**Arabidopsis thaliana ASIL1 – Trihelix transcription factor ASIL1 [Q9SYG2]**

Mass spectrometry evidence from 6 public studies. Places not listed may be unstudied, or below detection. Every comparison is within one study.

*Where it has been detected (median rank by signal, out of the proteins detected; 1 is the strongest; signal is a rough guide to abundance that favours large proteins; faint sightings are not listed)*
* whole plant — #2300 of 10000 (1 study)
* seedling — #3600 of 6500 (2 studies, 3400 to 3700)

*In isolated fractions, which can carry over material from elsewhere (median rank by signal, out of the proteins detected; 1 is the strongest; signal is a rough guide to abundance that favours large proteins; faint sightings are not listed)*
* leaf nuclei, nuclear extract — #300 of 1600 (1 study)

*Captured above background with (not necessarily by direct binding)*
* anti-GFP pull-downs from leaves of adult Arabidopsis thaliana plants inoculated with Pseudomonas syringae pv. tomato DC3000 (HopZ1a) | YFP-RH3 pull-down vs untransformed control, Pst DC3000 (HopZ1a) inoculated | quantified only in RH3 HopZ1a (n=3)
* GFP-trap pull-downs from nuclei of Arabidopsis thaliana shoot tissue | CHR4 pull-down vs YFP alone | 8.8x (n=3)